**Glycine max FAS1 domain-containing protein (LOC100799605)**

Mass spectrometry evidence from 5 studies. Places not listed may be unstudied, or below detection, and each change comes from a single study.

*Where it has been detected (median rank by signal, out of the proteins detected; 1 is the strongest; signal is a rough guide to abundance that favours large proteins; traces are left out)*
  root  #98 of 5500 (1 study)
  leaf  #380 of 1900 (3 studies, 370 to 610)
  radicle  #1500 of 3100 (1 study)

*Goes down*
  low phosphate vs high phosphate, in first trifoliate leaves of soybean (Williams 82) seedlings grown hydroponically: 1.5x (n=3)
  50 mM CaCl2 vs water, in radicles of germinating soybean seeds: 11x (n=3)